Escherichia coli pmrD (Signal transduction protein PmrD)

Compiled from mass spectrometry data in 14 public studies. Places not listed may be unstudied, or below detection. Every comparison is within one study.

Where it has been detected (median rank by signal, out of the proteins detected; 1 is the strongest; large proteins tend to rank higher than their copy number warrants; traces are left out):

  cultured cells [no. 1300 of 2200 (9 studies, middle half 1200 to 1600)]
  biofilm [no. 1800 of 2600 (1 study)]

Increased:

  K4M* strain vs K4e parental strain, in engineered formatotrophic Escherichia coli K4 strains: 7.2× (n=3)
  evolved K4Me2 vs K4e parental strain, in engineered formatotrophic Escherichia coli K4 strains: 8.1× (n=3)

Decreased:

  aerobic vs anaerobic growth, wild type, in uropathogenic Escherichia coli CFT073 cells grown in MOPS glucose minimal medium: 2.3× (n=3)
  5x rnpA49 amplification vs rnpA49 parent, both at 30 C, in Escherichia coli K-12 MG1655 cultures: 1.5× (n=2)
  5x rnpA49 amplification vs rnpA49 parent, both at 40 C, in Escherichia coli K-12 MG1655 cultures: 1.9× (n=2)

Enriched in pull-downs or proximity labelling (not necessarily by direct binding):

  Resc4 pull-down vs column without bait, in soluble lysate of Escherichia coli on Ni-NTA columns: quantified only in Resc4 bait (n=2)